## Proteome of untreated human MCF-7 breast cancer cells [1-363 of 2545]

MCF-7 is a human breast adenocarcinoma cell line of luminal, oestrogen-receptor-positive type. These untreated cells were lysed whole and digested with trypsin for label-free proteomics. They serve as the cancer-cell controls in a study of dinuclear manganese superoxide dismutase mimetics, which can also break down hydrogen peroxide like catalase, tested alone and combined with platinum(II) anticancer complexes.

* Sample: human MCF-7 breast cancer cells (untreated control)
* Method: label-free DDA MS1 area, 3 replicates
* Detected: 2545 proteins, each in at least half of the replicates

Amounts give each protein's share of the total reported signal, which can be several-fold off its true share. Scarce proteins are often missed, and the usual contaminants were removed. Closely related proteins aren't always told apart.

Histone H4 (H4C1): 130000 ppm; Keratin, type II cytoskeletal 8 (KRT8): 120000 ppm; Keratin, type I cytoskeletal 18 (KRT18): 44000 ppm; Keratin, type I cytoskeletal 19 (KRT19): 32000 ppm; Glyceraldehyde-3-phosphate dehydrogenase (GAPDH): 23000 ppm; Histone H2B type 1-M (H2BC14): 10000 ppm; Heat shock protein beta-1 (HSPB1): 10000 ppm; Fructose-bisphosphate aldolase A (ALDOA): 7700 ppm; ADP/ATP translocase 2 (SLC25A5): 6700 ppm; Amino acid transporter heavy chain SLC3A2 (SLC3A2): 6600 ppm; Histone H1.5 (H1-5): 6500 ppm; Cytochrome b-c1 complex subunit 2, mitochondrial (UQCRC2): 6200 ppm; Heterogeneous nuclear ribonucleoproteins C1/C2 (HNRNPC): 5700 ppm.
Nucleophosmin (NPM1): 5700 ppm; Heterogeneous nuclear ribonucleoproteins A2/B1 (HNRNPA2B1): 5300 ppm; Peptidyl-prolyl cis-trans isomerase A (PPIA): 4200 ppm; Phosphoglycerate kinase 1 (PGK1): 4200 ppm; Non-selective voltage-gated ion channel VDAC1 (VDAC1): 4200 ppm; ATP synthase F(1) complex subunit beta, mitochondrial (ATP5F1B): 4000 ppm; Malate dehydrogenase, mitochondrial (MDH2): 3800 ppm; Heat shock cognate 71 kDa protein (HSPA8): 3700 ppm; 60 kDa heat shock protein, mitochondrial (HSPD1): 3700 ppm; Heterogeneous nuclear ribonucleoprotein U (HNRNPU): 3500 ppm; Histone H2A.V (H2AZ2): 3400 ppm; Tubulin beta chain (TUBB): 3400 ppm; Triosephosphate isomerase (TPI1): 3300 ppm.
Fatty acid synthase (FASN): 3300 ppm; Pyruvate kinase PKM (PKM): 3300 ppm; Heat shock protein HSP 90-alpha (HSP90AA1): 2900 ppm; Heterogeneous nuclear ribonucleoprotein A1 (HNRNPA1): 2900 ppm; ATP synthase F(1) complex subunit alpha, mitochondrial (ATP5F1A): 2900 ppm; 10 kDa heat shock protein, mitochondrial (HSPE1): 2800 ppm; Prelamin-A/C (LMNA): 2800 ppm; Alpha-enolase (ENO1): 2800 ppm; Endoplasmic reticulum chaperone BiP (HSPA5): 2600 ppm; Nucleolin (NCL): 2600 ppm; Calreticulin (CALR): 2600 ppm; Heat shock protein HSP 90-beta (HSP90AB1): 2500 ppm; Calnexin (CANX): 2500 ppm.
Non-selective voltage-gated ion channel VDAC2 (VDAC2): 2400 ppm; Profilin-1 (PFN1): 2300 ppm; Fructose-bisphosphate aldolase C (ALDOC): 2300 ppm; Cofilin-1 (CFL1): 2200 ppm; Heterogeneous nuclear ribonucleoprotein K (HNRNPK): 2200 ppm; High mobility group protein B1 (HMGB1): 2200 ppm; 14-3-3 protein zeta/delta (YWHAZ): 2200 ppm; Adipocyte plasma membrane-associated protein (APMAP): 2100 ppm; Heterogeneous nuclear ribonucleoprotein M (HNRNPM): 2000 ppm; Prohibitin 1 (PHB1): 2000 ppm; Prothymosin alpha (PTMA): 1900 ppm; Elongation factor 1-alpha 2 (EEF1A2): 1900 ppm; Peptidyl-prolyl cis-trans isomerase B (PPIB): 1900 ppm.
Core histone macro-H2A.1 (MACROH2A1): 1800 ppm; Nucleoside diphosphate kinase A (NME1): 1800 ppm; Peroxiredoxin-1 (PRDX1): 1700 ppm; Large ribosomal subunit protein uL22 (RPL17): 1700 ppm; L-lactate dehydrogenase A chain (LDHA): 1700 ppm; Elongation factor 2 (EEF2): 1700 ppm; Histone H1.3 (H1-3): 1700 ppm; ATP synthase peripheral stalk subunit OSCP, mitochondrial (ATP5PO): 1700 ppm; Zinc finger RNA-binding protein (ZFR): 1600 ppm; Protein disulfide-isomerase A6 (PDIA6): 1600 ppm; Serine/threonine-protein phosphatase 2A 65 kDa regulatory subunit A alpha isoform (PPP2R1A): 1600 ppm; Histone H3-7 (H3-7): 1500 ppm; Endoplasmin (HSP90B1): 1500 ppm.
Lamin-B1 (LMNB1): 1500 ppm; Protein disulfide-isomerase (P4HB): 1500 ppm; Prohibitin-2 (PHB2): 1500 ppm; Heat shock 70 kDa protein 1A (HSPA1A): 1500 ppm; Elongation factor 1-alpha 1 (EEF1A1): 1500 ppm; Histone H1.2 (H1-2): 1500 ppm; Cathepsin D (CTSD): 1400 ppm; Annexin A2 (ANXA2): 1400 ppm; Actin, cytoplasmic 1 (ACTB): 1400 ppm; Histone H2A type 2-B (H2AC21): 1400 ppm; Elongation factor 1-gamma (EEF1G): 1400 ppm; Transferrin receptor protein 1 (TFRC): 1400 ppm; Small ribosomal subunit protein eS8 (RPS8): 1300 ppm.
Cytochrome b-c1 complex subunit 1, mitochondrial (UQCRC1): 1300 ppm; DNA topoisomerase 1 (TOP1): 1300 ppm; Cytochrome c1, heme protein, mitochondrial (CYC1): 1300 ppm; Heterogeneous nuclear ribonucleoprotein A3 (HNRNPA3): 1300 ppm; Stress-70 protein, mitochondrial (HSPA9): 1300 ppm; AP-2 complex subunit alpha-1 (AP2A1): 1300 ppm; Epiplakin (EPPK1): 1300 ppm; Spermidine synthase (SRM): 1300 ppm; Heterogeneous nuclear ribonucleoprotein A/B (HNRNPAB): 1200 ppm; Serine/arginine-rich splicing factor 1 (SRSF1): 1200 ppm; Matrin-3 (MATR3): 1200 ppm; Peptidyl-prolyl cis-trans isomerase FKBP10 (FKBP10): 1200 ppm; Ornithine aminotransferase, mitochondrial (OAT): 1200 ppm.
Membrane-associated progesterone receptor component 1 (PGRMC1): 1200 ppm; Small ribosomal subunit protein eS1 (RPS3A): 1200 ppm; Solute carrier family 25 member 3 (SLC25A3): 1200 ppm; Elongation factor Tu, mitochondrial (TUFM): 1200 ppm; Large ribosomal subunit protein uL1 (RPL10A): 1200 ppm; Transketolase (TKT): 1100 ppm; Sideroflexin-1 (SFXN1): 1100 ppm; Serpin H1 (SERPINH1): 1100 ppm; Heterogeneous nuclear ribonucleoprotein Q (SYNCRIP): 1100 ppm; Large ribosomal subunit protein uL4 (RPL4): 1100 ppm; Small ribosomal subunit protein uS2 (RPSA): 1100 ppm; Large ribosomal subunit protein P2 (RPLP2): 1100 ppm; Large ribosomal subunit protein eL8 (RPL7A): 1100 ppm.
Galectin-1 (LGALS1): 1100 ppm; Large neutral amino acids transporter small subunit 1 (SLC7A5): 1100 ppm; ADP/ATP translocase 3 (SLC25A6): 1100 ppm; Small ribosomal subunit protein uS3 (RPS3): 1100 ppm; Cytochrome c oxidase subunit 4 isoform 1, mitochondrial (COX4I1): 1100 ppm; ATP synthase F(0) complex subunit g, mitochondrial (ATP5MG): 1100 ppm; Nucleolar RNA helicase 2 (DDX21): 1100 ppm; Large ribosomal subunit protein uL5 (RPL11): 1100 ppm; Large ribosomal subunit protein uL14 (RPL23): 1100 ppm; Protein SET (SET): 1000 ppm; GTP-binding nuclear protein Ran (RAN): 1000 ppm; Large ribosomal subunit protein eL18 (RPL18): 1000 ppm; Dolichyl-diphosphooligosaccharide--protein glycosyltransferase subunit 1 (RPN1): 1000 ppm.
Annexin A5 (ANXA5): 1000 ppm; Cytochrome c oxidase subunit 5A, mitochondrial (COX5A): 1000 ppm; Large ribosomal subunit protein eL14 (RPL14): 1000 ppm; Neutral alpha-glucosidase AB (GANAB): 990 ppm; Cytochrome c oxidase subunit 6B1 (COX6B1): 990 ppm; X-ray repair cross-complementing protein 6 (XRCC6): 990 ppm; Small ribosomal subunit protein eS25 (RPS25): 980 ppm; Small ribosomal subunit protein uS17 (RPS11): 970 ppm; Phosphoglycerate mutase 1 (PGAM1): 970 ppm; Large ribosomal subunit protein uL11 (RPL12): 960 ppm; Large ribosomal subunit protein eL6 (RPL6): 960 ppm; Small ribosomal subunit protein uS5 (RPS2): 950 ppm; Ribosomal L1 domain-containing protein 1 (RSL1D1): 920 ppm.
Large ribosomal subunit protein uL23 (RPL23A): 920 ppm; Exocyst complex component 4 (EXOC4): 910 ppm; Barrier-to-autointegration factor (BANF1): 910 ppm; Glucose-6-phosphate 1-dehydrogenase (G6PD): 910 ppm; Small ribosomal subunit protein uS8 (RPS15A): 910 ppm; Large ribosomal subunit protein uL3 (RPL3): 900 ppm; Histone H1.0 (H1-0): 900 ppm; Interleukin enhancer-binding factor 3 (ILF3): 880 ppm; Elongation factor 1-delta (EEF1D): 880 ppm; Large ribosomal subunit protein uL30 (RPL7): 880 ppm; Small nuclear ribonucleoprotein Sm D2 (SNRPD2): 880 ppm; ATP synthase peripheral stalk subunit d, mitochondrial (ATP5PD): 870 ppm; Small ribosomal subunit protein eS4, X isoform (RPS4X): 870 ppm.
Cytochrome b-c1 complex subunit 7 (UQCRB): 860 ppm; Small ribosomal subunit protein eS6 (RPS6): 860 ppm; Poly(rC)-binding protein 1 (PCBP1): 850 ppm; ATP-dependent RNA helicase A (DHX9): 840 ppm; Large ribosomal subunit protein eL27 (RPL27): 840 ppm; Small ribosomal subunit protein eS19 (RPS19): 820 ppm; Transgelin (TAGLN): 820 ppm; Small ribosomal subunit protein uS11 (RPS14): 820 ppm; Heterogeneous nuclear ribonucleoprotein L (HNRNPL): 820 ppm; Cytochrome b-c1 complex subunit Rieske, mitochondrial (UQCRFS1): 810 ppm; Ras-related protein Rab-11B (RAB11B): 800 ppm; MICOS complex subunit MIC60 (IMMT): 800 ppm; Interleukin enhancer-binding factor 2 (ILF2): 800 ppm.
D-3-phosphoglycerate dehydrogenase (PHGDH): 800 ppm; Small nuclear ribonucleoprotein Sm D3 (SNRPD3): 790 ppm; rRNA 2'-O-methyltransferase fibrillarin (FBL): 790 ppm; Poly(rC)-binding protein 2 (PCBP2): 780 ppm; Small ribosomal subunit protein eS12 (RPS12): 780 ppm; Small ribosomal subunit protein uS9 (RPS16): 780 ppm; Large ribosomal subunit protein uL10 (RPLP0): 780 ppm; Lysophosphatidylserine lipase ABHD12 (ABHD12): 780 ppm; Glucosidase 2 subunit beta (PRKCSH): 780 ppm; Heterogeneous nuclear ribonucleoprotein R (HNRNPR): 770 ppm; Large ribosomal subunit protein eL13 (RPL13): 770 ppm; NHP2-like protein 1 (SNU13): 760 ppm; Talin-1 (TLN1): 760 ppm.
Trifunctional enzyme subunit beta, mitochondrial (HADHB): 760 ppm; Histone H1.10 (H1-10): 750 ppm; CD9 antigen (CD9): 750 ppm; Protein S100-A11 (S100A11): 750 ppm; Transmembrane emp24 domain-containing protein 10 (TMED10): 750 ppm; Laminin subunit beta-3 (LAMB3): 740 ppm; Large ribosomal subunit protein uL4m (MRPL4): 740 ppm; Heterogeneous nuclear ribonucleoprotein H3 (HNRNPH3): 740 ppm; Protein disulfide-isomerase A4 (PDIA4): 730 ppm; 7-dehydrocholesterol reductase (DHCR7): 730 ppm; Transcription intermediary factor 1-beta (TRIM28): 730 ppm; Cytochrome c oxidase subunit 5B, mitochondrial (COX5B): 720 ppm; Small ribosomal subunit protein eS10 (RPS10): 720 ppm.
Splicing factor, proline- and glutamine-rich (SFPQ): 720 ppm; Heterogeneous nuclear ribonucleoprotein H (HNRNPH1): 720 ppm; ATP synthase F(1) complex subunit gamma, mitochondrial (ATP5F1C): 720 ppm; Large ribosomal subunit protein uL15 (RPL27A): 720 ppm; Catechol O-methyltransferase (COMT): 710 ppm; Proliferation-associated protein 2G4 (PA2G4): 710 ppm; Elongation factor 1-beta (EEF1B2): 710 ppm; Large ribosomal subunit protein eL30 (RPL30): 700 ppm; Filamin-A (FLNA): 700 ppm; Large ribosomal subunit protein P1 (RPLP1): 700 ppm; Ribose-phosphate pyrophosphokinase 1 (PRPS1): 700 ppm; Small ribosomal subunit protein uS7 (RPS5): 700 ppm; Large ribosomal subunit protein eL22 (RPL22): 700 ppm.
Small ribosomal subunit protein uS15 (RPS13): 700 ppm; Dolichyl-diphosphooligosaccharide--protein glycosyltransferase subunit 2 (RPN2): 690 ppm; Dolichyl-diphosphooligosaccharide--protein glycosyltransferase 48 kDa subunit (DDOST): 690 ppm; Large ribosomal subunit protein eL15 (RPL15): 690 ppm; Electrogenic aspartate/glutamate antiporter SLC25A13, mitochondrial (SLC25A13): 690 ppm; Serine/arginine-rich splicing factor 3 (SRSF3): 680 ppm; Ubiquitin-like modifier-activating enzyme 1 (UBA1): 680 ppm; Enhancer of rudimentary homolog (ERH): 680 ppm; Nicotinamide N-methyltransferase (NNMT): 680 ppm; Chromobox protein homolog 3 (CBX3): 680 ppm; Complement component 1 Q subcomponent-binding protein, mitochondrial (C1QBP): 670 ppm; Sequestosome-1 (SQSTM1): 670 ppm; X-ray repair cross-complementing protein 5 (XRCC5): 670 ppm.
Large ribosomal subunit protein uL18 (RPL5): 670 ppm; 14-3-3 protein beta/alpha (YWHAB): 670 ppm; Cellular retinoic acid-binding protein 2 (CRABP2): 670 ppm; Protein RCC2 (RCC2): 670 ppm; Heterogeneous nuclear ribonucleoprotein F (HNRNPF): 670 ppm; Phosphatidylethanolamine-binding protein 1 (PEBP1): 660 ppm; Vimentin (VIM): 660 ppm; Small ribosomal subunit protein uS10 (RPS20): 660 ppm; Mitochondrial adenyl nucleotide antiporter SLC25A24 (SLC25A24): 650 ppm; Poly(rC)-binding protein 3 (PCBP3): 650 ppm; Histone H1.4 (H1-4): 650 ppm; Histone H2A type 1-C (H2AC6): 650 ppm; SAFB-like transcription modulator (SLTM): 640 ppm.
Epithelial cell adhesion molecule (EPCAM): 640 ppm; ATP synthase F(0) complex subunit e, mitochondrial (ATP5ME): 640 ppm; Small ribosomal subunit protein uS4 (RPS9): 630 ppm; Serine/arginine-rich splicing factor 7 (SRSF7): 630 ppm; Trifunctional enzyme subunit alpha, mitochondrial (HADHA): 630 ppm; Pre-mRNA-processing factor 19 (PRPF19): 630 ppm; Ras-related protein Rab-7a (RAB7A): 620 ppm; Large ribosomal subunit protein eL20 (RPL18A): 620 ppm; Nascent polypeptide-associated complex subunit alpha, muscle-specific form (NACA): 620 ppm; Peptidyl-prolyl cis-trans isomerase FKBP4 (FKBP4): 620 ppm; ATP synthase F(1) complex subunit delta, mitochondrial (ATP5F1D): 620 ppm; 3-hydroxyacyl-CoA dehydrogenase type-2 (HSD17B10): 620 ppm; Large ribosomal subunit protein eL21 (RPL21): 620 ppm.
Calmodulin-1 (CALM1): 620 ppm; Glucose-6-phosphate isomerase (GPI): 620 ppm; Small ribosomal subunit protein uS12 (RPS23): 620 ppm; Thioredoxin-related transmembrane protein 1 (TMX1): 610 ppm; Protein disulfide-isomerase A3 (PDIA3): 610 ppm; E3 ubiquitin/ISG15 ligase TRIM25 (TRIM25): 610 ppm; Latexin (LXN): 610 ppm; Transmembrane emp24 domain-containing protein 9 (TMED9): 600 ppm; Transformer-2 protein homolog beta (TRA2B): 600 ppm; RNA-binding motif protein, X chromosome (RBMX): 600 ppm; Large ribosomal subunit protein uL2 (RPL8): 600 ppm; Putative Ras-related protein Rab-1C (RAB1C): 600 ppm; Fructose-1,6-bisphosphatase 1 (FBP1): 590 ppm.
Neuroblast differentiation-associated protein AHNAK (AHNAK): 590 ppm; Sarcoplasmic/endoplasmic reticulum calcium ATPase 2 (ATP2A2): 580 ppm; Endoplasmic reticulum resident protein 29 (ERP29): 580 ppm; Polypyrimidine tract-binding protein 1 (PTBP1): 580 ppm; Small ribosomal subunit protein uS13 (RPS18): 580 ppm; Proteasome activator complex subunit 1 (PSME1): 580 ppm; Cytochrome c oxidase subunit 7A2, mitochondrial (COX7A2): 580 ppm; Protein S100-A10 (S100A10): 570 ppm; Superoxide dismutase [Cu-Zn] (SOD1): 560 ppm; Peroxiredoxin-2 (PRDX2): 560 ppm; Chloride intracellular channel protein 1 (CLIC1): 560 ppm; Heterogeneous nuclear ribonucleoprotein D0 (HNRNPD): 560 ppm; Mitotic spindle assembly checkpoint protein MAD1 (MAD1L1): 560 ppm.
Nuclear pore membrane glycoprotein 210 (NUP210): 560 ppm; High mobility group protein HMG-I/HMG-Y (HMGA1): 550 ppm; Small ribosomal subunit protein RACK1 (RACK1): 550 ppm; Large ribosomal subunit protein eL32 (RPL32): 550 ppm; Activated RNA polymerase II transcriptional coactivator p15 (SUB1): 550 ppm; Sodium/potassium-transporting ATPase subunit alpha-1 (ATP1A1): 540 ppm; Catenin alpha-1 (CTNNA1): 540 ppm; Stomatin-like protein 2, mitochondrial (STOML2): 540 ppm; Splicing factor 3B subunit 1 (SF3B1): 540 ppm; Adenosine kinase (ADK): 540 ppm; Large ribosomal subunit protein uL13 (RPL13A): 520 ppm; Stress-induced-phosphoprotein 1 (STIP1): 520 ppm; Large ribosomal subunit protein eL19 (RPL19): 510 ppm.
Large ribosomal subunit protein eL43 (RPL37A): 510 ppm; Na(+)/H(+) exchange regulatory cofactor NHE-RF1 (NHERF1): 510 ppm; Mitochondrial import receptor subunit TOM22 homolog (TOMM22): 510 ppm; Translocon-associated protein subunit alpha (SSR1): 510 ppm; Large ribosomal subunit protein eL36 (RPL36): 510 ppm; Serine/threonine-protein phosphatase PP1-alpha catalytic subunit (PPP1CA): 500 ppm; Large ribosomal subunit protein eL38 (RPL38): 500 ppm; Adenine phosphoribosyltransferase (APRT): 500 ppm; Enoyl-CoA hydratase, mitochondrial (ECHS1): 500 ppm; Clathrin heavy chain 1 (CLTC): 500 ppm; CD59 glycoprotein (CD59): 500 ppm; Heat shock protein 75 kDa, mitochondrial (TRAP1): 500 ppm; Ran-specific GTPase-activating protein (RANBP1): 500 ppm.
Eukaryotic initiation factor 4A-III (EIF4A3): 500 ppm; Sorbin and SH3 domain-containing protein 2 (SORBS2): 500 ppm, found in 2 of 3; Cytochrome c oxidase subunit NDUFA4 (NDUFA4): 490 ppm; Single-stranded DNA-binding protein, mitochondrial (SSBP1): 490 ppm; Small ribosomal subunit protein eS17 (RPS17): 490 ppm; Leucine-rich repeat-containing protein 59 (LRRC59): 490 ppm; Vesicle-trafficking protein SEC22b (SEC22B): 490 ppm; Peroxiredoxin-5, mitochondrial (PRDX5): 490 ppm; Hypoxia up-regulated protein 1 (HYOU1): 490 ppm; Rab GDP dissociation inhibitor beta (GDI2): 490 ppm; 116 kDa U5 small nuclear ribonucleoprotein component (EFTUD2): 490 ppm; C-1-tetrahydrofolate synthase, cytoplasmic (MTHFD1): 490 ppm; Parkinson disease protein 7 (PARK7): 480 ppm.
Voltage-gated monoatomic cation channel TMEM109 (TMEM109): 480 ppm; Nucleoprotein TPR (TPR): 480 ppm; Ubiquitin-ribosomal protein eS31 fusion protein (RPS27A): 470 ppm; Heterogeneous nuclear ribonucleoprotein U-like protein 2 (HNRNPUL2): 470 ppm; Peroxisomal multifunctional enzyme type 2 (HSD17B4): 470 ppm; DNA-dependent protein kinase catalytic subunit (PRKDC): 470 ppm; Transgelin-2 (TAGLN2): 470 ppm; Integrin beta-1 (ITGB1): 470 ppm; Non-selective voltage-gated ion channel VDAC3 (VDAC3): 470 ppm; Proteasome subunit alpha type-5 (PSMA5): 470 ppm; Large ribosomal subunit protein eL24 (RPL24): 460 ppm; D-dopachrome decarboxylase (DDT): 460 ppm; Mitochondrial carrier homolog 2 (MTCH2): 450 ppm.
ATP synthase peripheral stalk subunit b, mitochondrial (ATP5PB): 450 ppm; Heterogeneous nuclear ribonucleoprotein A0 (HNRNPA0): 450 ppm; THO complex subunit 4 (ALYREF): 450 ppm; 2-hydroxyacyl-CoA lyase 2 (ILVBL): 450 ppm; Ras-related protein Rab-6A (RAB6A): 450 ppm; Bifunctional purine biosynthesis protein ATIC (ATIC): 450 ppm; Tubulin beta-4B chain (TUBB4B): 450 ppm; NADH-cytochrome b5 reductase 3 (CYB5R3): 450 ppm; Radixin (RDX): 440 ppm; RNA-binding protein 8A (RBM8A): 440 ppm; Prostaglandin E synthase 3 (PTGES3): 440 ppm; Eukaryotic translation initiation factor 4H (EIF4H): 440 ppm; Thioredoxin (TXN): 440 ppm.
Extended synaptotagmin-1 (ESYT1): 430 ppm; Nicotinamide phosphoribosyltransferase (NAMPT): 430 ppm; Gamma-enolase (ENO2): 430 ppm; Lamin-B2 (LMNB2): 430 ppm; Transitional endoplasmic reticulum ATPase (VCP): 430 ppm; Small ribosomal subunit protein eS26 (RPS26): 430 ppm; Small ribosomal subunit protein eS7 (RPS7): 430 ppm; Serine/threonine-protein phosphatase PGAM5, mitochondrial (PGAM5): 430 ppm; Cytochrome c oxidase subunit 2 (MT-CO2): 420 ppm; Peroxiredoxin-4 (PRDX4): 420 ppm; Transcription factor BTF3 (BTF3): 420 ppm; Large ribosomal subunit protein eL31 (RPL31): 420 ppm; Vesicular integral-membrane protein VIP36 (LMAN2): 420 ppm.
Epsin-1 (EPN1): 420 ppm; Vesicle-associated membrane protein-associated protein B/C (VAPB): 420 ppm; Translocon-associated protein subunit delta (SSR4): 420 ppm; Citrate synthase, mitochondrial (CS): 420 ppm; Annexin A6 (ANXA6): 410 ppm; Non-histone chromosomal protein HMG-17 (HMGN2): 410 ppm; Tricarboxylate transport protein, mitochondrial (SLC25A1): 410 ppm; Solute carrier family 2, facilitated glucose transporter member 1 (SLC2A1): 410 ppm; Cytochrome b-c1 complex subunit 6, mitochondrial (UQCRH): 410 ppm; T-complex protein 1 subunit delta (CCT4): 410 ppm; ATP synthase peripheral stalk subunit F6, mitochondrial (ATP5PF): 410 ppm; Protein DEK (DEK): 410 ppm; Brain acid soluble protein 1 (BASP1): 410 ppm.
Insulin-degrading enzyme (IDE): 400 ppm; Aldehyde dehydrogenase family 3 member A2 (ALDH3A2): 400 ppm; Alpha-actinin-4 (ACTN4): 400 ppm; Mitochondrial fission 1 protein (FIS1): 400 ppm; Serine/arginine-rich splicing factor 9 (SRSF9): 400 ppm; Y-box-binding protein 1 (YBX1): 400 ppm; pre-rRNA 2'-O-ribose RNA methyltransferase FTSJ3 (FTSJ3): 400 ppm; Elongation factor G, mitochondrial (GFM1): 400 ppm; Dihydrolipoyl dehydrogenase, mitochondrial (DLD): 390 ppm; Tubulin-specific chaperone A (TBCA): 390 ppm; Peptidyl-tRNA hydrolase 2, mitochondrial (PTRH2): 390 ppm; 7SK snRNA methylphosphate capping enzyme (MEPCE): 390 ppm.

The simple-epithelial keratins 8, 18 and 19 are among the most abundant proteins, as expected for a luminal breast carcinoma line. Fatty acid synthase also ranks high, in keeping with the lipogenic metabolism of MCF-7 cells. Vimentin and annexin A2, which are prominent in the non-tumorigenic MCF10A line, are not among the top proteins here.